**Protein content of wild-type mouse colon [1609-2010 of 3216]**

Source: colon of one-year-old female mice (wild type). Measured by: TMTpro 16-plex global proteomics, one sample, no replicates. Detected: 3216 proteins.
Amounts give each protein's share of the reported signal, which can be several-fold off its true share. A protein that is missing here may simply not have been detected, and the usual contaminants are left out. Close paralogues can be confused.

rank	symbol	abundance (ppm)
1609	Wdr44	52
1610	Snap29	52
1611	Erlin1	52
1612	Entpd1	52
1613	Usp19	52
1614	Pex19	52
1615	Pts	52
1616	Gnai3	52
1617	Abhd11	51
1618	Endog	51
1619	Akr1b8	51
1620	Wasf2	51
1621	Gipc2	51
1622	Srm	51
1623	Ccz1	51
1624	Lypla1	51
1625	Endod1	51
1626	Sec63	51
1627	Srr	51
1628	Rras2	51
1629	Xpnpep2	51
1630	Bola1	51
1631	Chd4	50
1632	Prrc2c	50
1633	Gmppa	50
1634	Mrc1	50
1635	Klc4	50
1636	Pdk1	50
1637	Nolc1	50
1638	Tpp1	50
1639	Mapk3	50
1640	Fam98b	50
1641	Gigyf2	50
1642	Ces2e	50
1643	Cyp2s1	50
1644	Rufy1	50
1645	Cd5l	50
1646	Scly	50
1647	Emc8	50
1648	Abcc3	50
1649	Slc30a9	50
1650	Plcg1	50
1651	Vps13a	49
1652	Fnta	49
1653	Memo1	49
1654	Nanp	49
1655	Ngef	49
1656	Pkp4	49
1657	Clasp1	49
1658	Isyna1	49
1659	Cadm4	49
1660	Ptrh2	49
1661	Lamp2	49
1662	Acot8	49
1663	Hsbp1	49
1664	Rbp1	49
1665	Palmd	49
1666	Htatip2	49
1667	Nudt16	49
1668	Pip4p1	48
1669	Rbpms	48
1670	Atg4b	48
1671	Rtn4ip1	48
1672	Ndufaf2	48
1673	Gfus	48
1674	Mgll	48
1675	Arhgap26	48
1676	Stt3b	48
1677	Naa15	48
1678	Pmpcb	48
1679	Ric8a	48
1680	Vps36	48
1681	Scrn2	48
1682	Ilkap	48
1683	Nck2	48
1684	Fmnl1	48
1685	Ciapin1	47
1686	Agap1	47
1687	Coq7	47
1688	Mrps26	47
1689	Aprt	47
1690	Cox17	47
1691	Fam234a	47
1692	Pabpn1	47
1693	Chmp1a	47
1694	Slc9a1	47
1695	Sf3b6	47
1696	Trappc3	47
1697	Cab39l	47
1698	Rab31	47
1699	Mien1	47
1700	Hs1bp3	47
1701	Ythdf3	47
1702	Mrpl39	47
1703	Grk2	47
1704	Fggy	47
1705	Surf4	47
1706	Psmb9	47
1707	Nherf2	47
1708	Nlrx1	47
1709	Coq6	47
1710	Art3	47
1711	Nt5e	47
1712	Arhgef2	47
1713	Nhlrc2	47
1714	Ipo4	47
1715	Rer1	47
1716	Prkab2	47
1717	Pdk3	46
1718	Ddx39a	46
1719	Sun2	46
1720	Ampd2	46
1721	Mia2	46
1722	Lgals7	46
1723	Scarb2	46
1724	Ppp1r3a	46
1725	Sec23b	46
1726	Gdpd1	46
1727	Mpdu1	46
1728	Snx18	46
1729	Golph3	46
1730	Yme1l1	46
1731	Enah	46
1732	Hmox2	46
1733	Ufc1	46
1734	Pdia5	46
1735	Gapvd1	46
1736	Sipa1l1	46
1737	Snw1	45
1738	Cc2d1b	45
1739	Arl2	45
1740	Ube2d3	45
1741	Nup133	45
1742	Ipo9	45
1743	Stam2	45
1744	Eif3k	45
1745	Zranb2	45
1746	Rab27b	45
1747	Slc25a35	45
1748	Sap18	45
1749	Mcts1	45
1750	Nup214	45
1751	Git1	45
1752	Src	45
1753	Snap23	45
1754	Tmem33	45
1755	Ergic1	45
1756	Zcchc8	45
1757	Fn3krp	45
1758	Dock10	45
1759	Tor1aip1	45
1760	Hypk	45
1761	Dhcr7	45
1762	Mob4	44
1763	Afg1l	44
1764	Fkbp11	44
1765	Serinc1	44
1766	Abraxas2	44
1767	Sar1a	44
1768	Fam98a	44
1769	Aven	44
1770	Mre11	44
1771	Lad1	44
1772	Fbl	44
1773	Rpe	44
1774	Zc3hav1	43
1775	Ctbp2	43
1776	Lipe	43
1777	Tbc1d24	43
1778	Phldb1	43
1779	Abcf2	43
1780	Rdh16	43
1781	Macroh2a2	43
1782	Pdpr	43
1783	Skt	43
1784	Itgam	43
1785	Inpp5k	43
1786	Csnk1d	43
1787	Ubtf	43
1788	Myo7b	43
1789	Mrpl21	43
1790	Dcun1d1	43
1791	Jpt1	43
1792	Paip1	43
1793	Rcc1	43
1794	Stxbp2	43
1795	Tbc1d17	43
1796	Epx	43
1797	Fads3	43
1798	Fsd1l	43
1799	Plbd2	43
1800	Pawr	42
1801	Pfdn5	42
1802	P01786	42
1803	Cav3	42
1804	Faf1	42
1805	Lzic	42
1806	Ik	42
1807	Numb	42
1808	Cd180	42
1809	Kbtbd11	42
1810	Dennd4c	42
1811	Gfer	42
1812	Xrn1	42
1813	Vps16	42
1814	Thoc3	42
1815	Rragc	42
1816	Acap2	42
1817	Arhgap17	42
1818	Ppp4r1	42
1819	Ap1s1	42
1820	Nup50	42
1821	Rab3gap1	42
1822	Slc25a46	42
1823	Faf2	41
1824	Enoph1	41
1825	Plxna4	41
1826	Nsun2	41
1827	Aldh1a2	41
1828	Ndufaf3	41
1829	Ago2	41
1830	Sms	41
1831	Sepsecs	41
1832	Ilvbl	41
1833	Pitpnc1	41
1834	Carhsp1	41
1835	Synj2bp	41
1836	Larp1	41
1837	Klc2	41
1838	Lipa	41
1839	Fyco1	41
1840	Rmdn2	41
1841	Mrps28	41
1842	Ubqln1	40
1843	Esam	40
1844	Smarca5	40
1845	Msrb2	40
1846	Sf1	40
1847	Uap1	40
1848	Eif5b	40
1849	Tbc1d15	40
1850	G3bp2	40
1851	Tnfaip8	40
1852	Mrps30	40
1853	Trmt1l	40
1854	Selenom	40
1855	Ubac1	40
1856	Bag2	40
1857	Son	40
1858	Sf3a3	40
1859	Usp24	40
1860	Armc1	40
1861	Fam91a1	40
1862	Iap	40
1863	App	40
1864	Uaca	40
1865	Snrpe	40
1866	Rprd1b	40
1867	Adgre5	40
1868	Nudt8	39
1869	Camk1	39
1870	Nf1	39
1871	Slc12a6	39
1872	Map3k20	39
1873	Mecp2	39
1874	Clpx	39
1875	Slc5a11	39
1876	Pik3r4	39
1877	Emb	39
1878	Chchd4	39
1879	Ltbp1	39
1880	Txn2	39
1881	Q91WE4	39
1882	Ehbp1	39
1883	Akr1e2	39
1884	Psmd9	39
1885	Pdlim4	39
1886	Cggbp1	39
1887	Cyb5r1	39
1888	Eloc	39
1889	Cpsf6	39
1890	Copg2	39
1891	Fdxr	39
1892	Oxsm	39
1893	Cpsf7	38
1894	Gsk3a	38
1895	Snx17	38
1896	Rpl19	38
1897	Tmed9	38
1898	Ampd3	38
1899	Srrm2	38
1900	Synpo2l	38
1901	Nup160	38
1902	Galk2	38
1903	Arl6ip5	38
1904	Rab3ip	38
1905	Dguok	38
1906	Spryd4	38
1907	Ada	38
1908	Fto	38
1909	Oxnad1	38
1910	Ugt1a7	38
1911	Tsg101	38
1912	Arl8a	38
1913	Pdp1	38
1914	Fkbp8	38
1915	Hmgcs1	38
1916	Rasa3	37
1917	Erbin	37
1918	Lmbrd2	37
1919	Ndufaf7	37
1920	Eml4	37
1921	Hdac2	37
1922	Bpnt2	37
1923	Sh3bp1	37
1924	Prune1	37
1925	Srrm1	37
1926	Sympk	37
1927	Cops7a	37
1928	Phactr1	37
1929	Araf	37
1930	Vamp8	37
1931	Pam	37
1932	Rap1a	37
1933	Dip2b	37
1934	Slc5a3	37
1935	Mff	37
1936	Hspb7	36
1937	Xrcc6	36
1938	Hdhd3	36
1939	Nexn	36
1940	Myg1	36
1941	Mrps9	36
1942	Nubpl	36
1943	Actr10	36
1944	Lpcat3	36
1945	Vac14	36
1946	Ufl1	36
1947	Sntb1	36
1948	U2af1	36
1949	Gtf2f2	36
1950	Ube4a	36
1951	Ptgs1	36
1952	Lars2	36
1953	Eif2b1	36
1954	Ppil1	36
1955	Dock1	36
1956	Fkbp15	36
1957	Ppp6r1	36
1958	Prpf6	36
1959	Ccar1	36
1960	Ermp1	36
1961	Lrrc40	35
1962	Kpna4	35
1963	Tmx3	35
1964	Stam	35
1965	Hdac6	35
1966	Babam1	35
1967	Bclaf1	35
1968	Ube3a	35
1969	Dcaf7	35
1970	Fhod1	35
1971	Unc45b	35
1972	Mrpl46	35
1973	Dynlrb1	35
1974	Ppp1r21	35
1975	Dnajc7	35
1976	Exoc3	35
1977	Taok1	35
1978	Naa50	35
1979	Dnajb1	35
1980	Skic8	35
1981	Rab12	35
1982	Fkbp5	35
1983	Strn4	35
1984	Msh2	35
1985	Pdcd10	35
1986	P01843	35
1987	Ankle2	34
1988	Agt	34
1989	Sec11a	34
1990	Rtf2	34
1991	Trappc10	34
1992	Gpcpd1	34
1993	Srsf2	34
1994	Rab4b	34
1995	Dlgap4	34
1996	Colgalt1	34
1997	Rad21	34
1998	Stxbp5	34
1999	Irf3	34
2000	Actl6a	34
2001	Capn5	34
2002	Abcb10	34
2003	Fcho2	34
2004	Mtx2	34
2005	Edc4	34
2006	Sin3a	34
2007	Zbtb8os	34
2008	Mrpl24	34
2009	Hdhd5	34
2010	Adprs	34